Proximity interactors of FOXA1 in human NCI-H660 prostate cancer cells (BioID)

FOXA1 is a forkhead pioneer transcription factor that opens chromatin and enables androgen receptor signalling in prostate cancer. NCI-H660 is a neuroendocrine prostate cancer line that lacks AR signalling and expresses the related factor FOXA2. FOXA1 was fused to the promiscuous biotin ligase BioID, and proteins biotinylated near it were captured on streptavidin and compared with a GFP-BioID control.

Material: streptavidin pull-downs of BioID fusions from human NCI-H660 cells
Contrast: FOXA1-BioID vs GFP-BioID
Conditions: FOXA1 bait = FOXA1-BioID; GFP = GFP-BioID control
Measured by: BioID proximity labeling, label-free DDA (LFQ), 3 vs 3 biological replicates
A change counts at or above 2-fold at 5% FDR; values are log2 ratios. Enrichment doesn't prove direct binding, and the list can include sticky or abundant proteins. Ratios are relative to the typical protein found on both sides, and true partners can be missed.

Of 258 proteins tested, 60 were enriched.

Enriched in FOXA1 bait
ZNF250 (Zinc finger protein 250): +8.0, q=1e-05; NCOR1 (Nuclear receptor corepressor 1): +6.4, q=0.002; NONO (Non-POU domain-containing octamer-binding protein): +3.6, q=0.0001; CHAMP1 (Chromosome alignment-maintaining phosphoprotein 1): +3.3, q=0.01; PHF21A (PHD finger protein 21A): +3.3, q=0.002; TLE1 (Transducin-like enhancer protein 1): +2.9, q=0.009; ZNF362 (Zinc finger protein 362): +2.7, q=0.002; ZNF292 (Zinc finger protein 292): +1.9, q=0.005.

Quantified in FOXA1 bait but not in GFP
FOXA1 (Hepatocyte nuclear factor 3-alpha): 3/3 replicates; BCOR (BCL-6 corepressor): 3/3 replicates; ARID1A (AT-rich interactive domain-containing protein 1A): 3/3 replicates; AHDC1 (Transcription factor Gibbin): 3/3 replicates; HCFC1 (Host cell factor 1): 3/3 replicates; ARID1B (AT-rich interactive domain-containing protein 1B): 3/3 replicates; TFAP2A/TFAP2E/TFAP2B (Transcription factor AP-2-alpha): 3/3 replicates; NCOA2 (Nuclear receptor coactivator 2): 3/3 replicates; TPX2 (Targeting protein for Xklp2): 3/3 replicates; LIN54 (Protein lin-54 homolog): 3/3 replicates; JMJD1C (Probable JmjC domain-containing histone demethylation protein 2C): 3/3 replicates; FOXA2 (Hepatocyte nuclear factor 3-beta): 3/3 replicates; UBN2 (Ubinuclein-2): 3/3 replicates; GSE1 (Genetic suppressor element 1): 3/3 replicates; MAML1 (Mastermind-like protein 1): 3/3 replicates; SMARCE1 (SWI/SNF-related matrix-associated actin-dependent regulator of chromatin subfamily E member 1): 3/3 replicates; DEFA3/DEFA1 (Neutrophil defensin 3): 3/3 replicates; TFAP2C (Transcription factor AP-2 gamma): 3/3 replicates; PAX9/PAX1 (Paired box protein Pax-9): 3/3 replicates; TCF20 (Transcription factor 20): 3/3 replicates; NFIB (Nuclear factor 1 B-type): 3/3 replicates; ZNF384 (Zinc finger protein 384): 3/3 replicates; PIAS1 (E3 SUMO-protein ligase PIAS1): 3/3 replicates; ZMIZ1/ZMIZ2 (Zinc finger MIZ domain-containing protein 1): 3/3 replicates; MYBL1 (Myb-related protein A): 3/3 replicates; TAGLN2 (Transgelin-2): 3/3 replicates.
SNW1 (SNW domain-containing protein 1): 3/3 replicates; DHX15 (ATP-dependent RNA helicase DHX15): 3/3 replicates; PIAS3 (E3 SUMO-protein ligase PIAS3): 3/3 replicates; HOXD8 (Homeobox protein Hox-D8): 3/3 replicates; PRR12 (Proline-rich protein 12): 3/3 replicates; CTBP2 (C-terminal-binding protein 2): 3/3 replicates; ZBTB12 (Zinc finger and BTB domain-containing protein 12): 3/3 replicates; RIPPLY3 (Protein ripply3): 3/3 replicates; GATAD2B (Transcriptional repressor p66-beta): 3/3 replicates; MIDEAS (Mitotic deacetylase-associated SANT domain protein): 3/3 replicates; SMARCC2/SMARCC1 (SWI/SNF complex subunit SMARCC2): 3/3 replicates; INTS1 (Integrator complex subunit 1): 3/3 replicates; SLC25A13 (Electrogenic aspartate/glutamate antiporter SLC25A13, mitochondrial): 3/3 replicates; MYT1 (Myelin transcription factor 1): 3/3 replicates; SMARCA4 (SWI/SNF-related matrix-associated actin-dependent regulator of chromatin subfamily A member 4): 3/3 replicates; KMT2C (Histone-lysine N-methyltransferase 2C): 3/3 replicates; CREBBP/EP300 (CREB-binding protein): 3/3 replicates; MTA1 (Metastasis-associated protein MTA1): 3/3 replicates; RPL18A (Large ribosomal subunit protein eL20): 3/3 replicates; MKI67 (Proliferation marker protein Ki-67): 3/3 replicates; TRPS1 (Zinc finger transcription factor Trps1): 3/3 replicates; GATAD2A (Transcriptional repressor p66-alpha): 3/3 replicates; H1-2/H1-4/H1-3/… (Histone H1.2): 3/3 replicates; MMTAG2 (Multiple myeloma tumor-associated protein 2): 3/3 replicates; CUX1 (Homeobox protein cut-like 1): 3/3 replicates; DLX6/DLX1/DLX5 (Homeobox protein DLX-6): 3/3 replicates.

The enriched proteins are mostly nuclear regulators: corepressors such as NCOR1, TLE1, BCOR and PHF21A, SWI/SNF subunits ARID1A, ARID1B and SMARCA4, and the coactivator NCOA2. Binding to Groucho/TLE corepressors is a known feature of forkhead factors. Endogenous FOXA2 is also captured, which fits the two paralogues working together at shared sites in these cells.